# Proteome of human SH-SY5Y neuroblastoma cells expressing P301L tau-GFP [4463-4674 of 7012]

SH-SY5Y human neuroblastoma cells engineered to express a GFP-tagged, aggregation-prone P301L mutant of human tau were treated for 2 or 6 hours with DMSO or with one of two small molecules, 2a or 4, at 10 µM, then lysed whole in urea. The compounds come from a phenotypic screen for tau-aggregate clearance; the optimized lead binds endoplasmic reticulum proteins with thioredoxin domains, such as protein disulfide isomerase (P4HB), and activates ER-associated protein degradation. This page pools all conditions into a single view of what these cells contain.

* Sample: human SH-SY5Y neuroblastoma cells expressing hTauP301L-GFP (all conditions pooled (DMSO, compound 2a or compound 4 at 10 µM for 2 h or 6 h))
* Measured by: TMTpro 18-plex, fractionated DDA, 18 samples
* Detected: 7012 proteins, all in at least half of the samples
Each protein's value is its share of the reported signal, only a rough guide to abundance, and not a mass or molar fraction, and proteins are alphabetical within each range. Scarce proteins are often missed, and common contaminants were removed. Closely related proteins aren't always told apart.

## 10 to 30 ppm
Gene	Description
ABCC4	ATP-binding cassette sub-family C member 4
ABRACL	Costars family protein ABRACL
ACADSB	Short/branched chain specific acyl-CoA dehydrogenase, mitochondrial
ACBD6	Acyl-CoA-binding domain-containing protein 6
ADAM10	Disintegrin and metalloproteinase domain-containing protein 10
AGO3/AGO4	Protein argonaute-3
ALG11	GDP-Man:Man(3)GlcNAc(2)-PP-Dol alpha-1,2-mannosyltransferase
ALG13	UDP-N-acetylglucosamine transferase subunit ALG13
ALG9	Alpha-1,2-mannosyltransferase ALG9
ANKIB1	Ankyrin repeat and IBR domain-containing protein 1
ANKRD54	Ankyrin repeat domain-containing protein 54
APBA2	Amyloid-beta A4 precursor protein-binding family A member 2
ARFGAP3	ADP-ribosylation factor GTPase-activating protein 3
ARFGEF1	Brefeldin A-inhibited guanine nucleotide-exchange protein 1
ARHGAP5	Rho GTPase-activating protein 5
ARL1	ADP-ribosylation factor-like protein 1
ARL14EP	ARL14 effector protein
ARPP19	cAMP-regulated phosphoprotein 19
ASAP1	Arf-GAP with SH3 domain, ANK repeat and PH domain-containing protein 1
ASCC2	Activating signal cointegrator 1 complex subunit 2
ATF7IP	Activating transcription factor 7-interacting protein 1
ATG101	Autophagy-related protein 101
ATPAF2	ATP synthase mitochondrial F1 complex assembly factor 2
BAP1	Ubiquitin carboxyl-terminal hydrolase BAP1
BCS1L	Mitochondrial chaperone BCS1
BSDC1	BSD domain-containing protein 1
C2CD5	C2 domain-containing protein 5
CAPN5	Calpain-5
CASP6	Caspase-6
CBX2	Chromobox protein homolog 2
CC2D1B	Coiled-coil and C2 domain-containing protein 1B
CDC42EP4	Cdc42 effector protein 4
CDK10	Cyclin-dependent kinase 10
CENPH	Centromere protein H
CENPK	Centromere protein K
CGN	Cingulin
CHD9	Chromodomain-helicase-DNA-binding protein 9
COG5	Conserved oligomeric Golgi complex subunit 5
COQ3	Ubiquinone biosynthesis O-methyltransferase, mitochondrial
CPSF4	Cleavage and polyadenylation specificity factor subunit 4
CRELD1	Protein disulfide isomerase CRELD1
CSTF2T	Cleavage stimulation factor subunit 2 tau variant
DCTN5	Dynactin subunit 5
DIS3L	DIS3-like exonuclease 1
DNAJC21	DnaJ homolog subfamily C member 21
DOCK4	Dedicator of cytokinesis protein 4
DPF1	Zinc finger protein neuro-d4
DTL	Denticleless protein homolog
DYNC2I2	Cytoplasmic dynein 2 intermediate chain 2
ECI1	Enoyl-CoA delta isomerase 1, mitochondrial
EDEM3	ER degradation-enhancing alpha-mannosidase-like protein 3
EIF2D	Eukaryotic translation initiation factor 2D
ELF2	ETS-related transcription factor Elf-2
ELL	RNA polymerase II elongation factor ELL
EMC4	ER membrane protein complex subunit 4
EML3	Echinoderm microtubule-associated protein-like 3
EPHX2	Bifunctional epoxide hydrolase 2
ERBIN	Erbin
ERCC4	DNA repair endonuclease XPF
EXOC6B	Exocyst complex component 6B
EXTL2	Exostosin-like 2
FAH	Fumarylacetoacetase
FAM169A	Soluble lamin-associated protein of 75 kDa
FILIP1	Filamin-A-interacting protein 1
FSD1L	FSD1-like protein
FTH1	Ferritin heavy chain
FXN	Frataxin, mitochondrial
GATD1	Glutamine amidotransferase-like class 1 domain-containing protein 1
GEMIN2	Gem-associated protein 2
GGA3	ADP-ribosylation factor-binding protein GGA3
GGT7	Glutathione hydrolase 7
GINS1	DNA replication complex GINS protein PSF1
GLCCI1	Glucocorticoid-induced transcript 1 protein
GOPC	Golgi-associated PDZ and coiled-coil motif-containing protein
GOSR1	Golgi SNAP receptor complex member 1
GPN3	GPN-loop GTPase 3
GTF3A	Transcription factor IIIA
HDAC3	Histone deacetylase 3
HINT3	Adenosine 5'-monophosphoramidase HINT3
HMG20B	SWI/SNF-related matrix-associated actin-dependent regulator of chromatin subfamily E member 1-related
HMGXB4	HMG domain-containing protein 4
HOMER3	Homer protein homolog 3
HOOK2	Protein Hook homolog 2
IBA57	Iron-sulfur cluster assembly factor IBA57, mitochondrial
IFT22	Intraflagellar transport protein 22 homolog
IFT74	Intraflagellar transport protein 74 homolog
ITPK1	Inositol-tetrakisphosphate 1-kinase
KBTBD2	Kelch repeat and BTB domain-containing protein 2
KCTD1	BTB/POZ domain-containing protein KCTD1
KCTD10	BTB/POZ domain-containing adapter for CUL3-mediated RhoA degradation protein 3
KDM3A	Lysine-specific demethylase 3A
KDM4A	Lysine-specific demethylase 4A
KMT2B	Histone-lysine N-methyltransferase 2B
KRIT1	Krev interaction trapped protein 1
L3MBTL2	Lethal(3)malignant brain tumor-like protein 2
LACTB2	Endoribonuclease LACTB2
LMBRD2	G-protein coupled receptor-associated protein LMBRD2
LMO3/LMO1	LIM domain only protein 3
LNPK	Endoplasmic reticulum junction formation protein lunapark
LPCAT2	Lysophosphatidylcholine acyltransferase 2
MAEA	E3 ubiquitin-protein transferase MAEA
MAP3K7	Mitogen-activated protein kinase kinase kinase 7
MAPK8IP1	C-Jun-amino-terminal kinase-interacting protein 1
MARK2	Serine/threonine-protein kinase MARK2
MASTL	Serine/threonine-protein kinase greatwall
MCM3AP	Germinal-center associated nuclear protein
MECP2	Methyl-CpG-binding protein 2
MED24	Mediator of RNA polymerase II transcription subunit 24
MGMT	Methylated-DNA--protein-cysteine methyltransferase
MICU1	Calcium uptake protein 1, mitochondrial
MICU2	Calcium uptake protein 2, mitochondrial
MOB3A	MOB kinase activator 3A
MRC2	C-type mannose receptor 2
MRPS17	Small ribosomal subunit protein uS17m
MRPS21	Small ribosomal subunit protein bS21m
MTIF2	Translation initiation factor IF-2, mitochondrial
NAA20	N-alpha-acetyltransferase 20
NBDY	Negative regulator of P-body association
NCOR2	Nuclear receptor corepressor 2
NDUFAF7	Protein arginine methyltransferase NDUFAF7, mitochondrial
NEK7	Serine/threonine-protein kinase Nek7
NEMP1	Nuclear envelope integral membrane protein 1
NEO1	Neogenin
NF2	Merlin
NFX1	Transcriptional repressor NF-X1
NKAPD1	Uncharacterized protein NKAPD1
NKIRAS1	NF-kappa-B inhibitor-interacting Ras-like protein 1
NSMCE2	E3 SUMO-protein ligase NSE2
OS9	Protein OS-9
OSBPL11	Oxysterol-binding protein-related protein 11
P3H3	Prolyl 3-hydroxylase 3
PAXIP1	PAX-interacting protein 1
PCBD2/PCBD1	Pterin-4-alpha-carbinolamine dehydratase 2
PCBP4	Poly(rC)-binding protein 4
PCDHA3	Protocadherin alpha-3
PDCD2L	Programmed cell death protein 2-like
PDE3B	cGMP-inhibited 3',5'-cyclic phosphodiesterase 3B
PDE6D	Retinal rod rhodopsin-sensitive cGMP 3',5'-cyclic phosphodiesterase subunit delta
PGM2L1	Glucose 1,6-bisphosphate synthase
PHC1	Polyhomeotic-like protein 1
PIGS	GPI-anchor transamidase component PIGS
PIK3C2B	Phosphatidylinositol 4-phosphate 3-kinase C2 domain-containing subunit beta
PIK3R2	Phosphatidylinositol 3-kinase regulatory subunit beta
PIKFYVE	1-phosphatidylinositol 3-phosphate 5-kinase
PIP5K1A	Phosphatidylinositol 4-phosphate 5-kinase type-1 alpha
PLEKHM2	Pleckstrin homology domain-containing family M member 2
POLE4	DNA polymerase epsilon subunit 4
POLG	DNA polymerase subunit gamma-1
PPP1CB	Serine/threonine-protein phosphatase PP1-beta catalytic subunit
PPP1R12C	Protein phosphatase 1 regulatory subunit 12C
PRAG1	Inactive tyrosine-protein kinase PRAG1
PRKAA2	5'-AMP-activated protein kinase catalytic subunit alpha-2
RAB23	Ras-related protein Rab-23
RAB27A	Ras-related protein Rab-27A
RAB33A	Ras-related protein Rab-33A
RALB	Ras-related protein Ral-B
RELCH	RAB11-binding protein RELCH
RMDN2	Regulator of microtubule dynamics protein 2
RNF25	E3 ubiquitin-protein ligase RNF25
RNF31	E3 ubiquitin-protein ligase RNF31
ROGDI	Protein rogdi homolog
RTL8C/RTL8A	Retrotransposon Gag-like protein 8C
SCAND3	SCAN domain-containing protein 3
SCFD2	Sec1 family domain-containing protein 2
SDR39U1	Epimerase family protein SDR39U1
SEC14L1	SEC14-like protein 1
SELENOK	Selenoprotein K
SEMA4C	Semaphorin-4C
SLC25A20	Mitochondrial carnitine/acylcarnitine carrier protein
SLC39A10	Zinc transporter ZIP10
SMARCA2	SWI/SNF-related matrix-associated actin-dependent regulator of chromatin subfamily A member 2
SMG7	Nonsense-mediated mRNA decay factor SMG7
SPDL1	Protein Spindly
SRXN1	Sulfiredoxin-1
STK38L	Serine/threonine-protein kinase 38-like
STON2	Stonin-2
STXBP5	Syntaxin-binding protein 5
SVIP/CCDC194	Small VCP/p97-interacting protein
TAOK2	Serine/threonine-protein kinase TAO2
TBC1D10B	TBC1 domain family member 10B
TCF20	Transcription factor 20
TEAD1	Transcriptional enhancer factor TEF-1
TEX2	Testis-expressed protein 2
THSD7A	Thrombospondin type-1 domain-containing protein 7A
TJP2	Tight junction protein 2
TMED9	Transmembrane emp24 domain-containing protein 9
TMEM97	Sigma intracellular receptor 2
TOE1	Target of EGR1 protein 1
TOM1	Target of Myb1 membrane trafficking protein
TOMM6	Mitochondrial import receptor subunit TOM6 homolog
TPPP	Tubulin polymerization-promoting protein
TSC22D1	TSC22 domain family protein 1
TSC22D3	TSC22 domain family protein 3
TSPAN7	Tetraspanin-7
TTF1	Transcription termination factor 1
UBN2	Ubinuclein-2
UBTD2	Ubiquitin domain-containing protein 2
UIMC1	BRCA1-A complex subunit RAP80
USP32	Ubiquitin carboxyl-terminal hydrolase 32
VPS35L	VPS35 endosomal protein-sorting factor-like
WDR37	WD repeat-containing protein 37
WDR91	WD repeat-containing protein 91
YOD1	Ubiquitin thioesterase OTU1
ZBTB21	Zinc finger and BTB domain-containing protein 21
ZDHHC13	Palmitoyltransferase ZDHHC13
ZKSCAN8	Zinc finger protein with KRAB and SCAN domains 8
ZNF106	Zinc finger protein 106
ZNF148	Zinc finger protein 148
ZNF512B	Zinc finger protein 512B
ZNF516	Zinc finger protein 516
ZNF592	Zinc finger protein 592
ZNF593	Zinc finger protein 593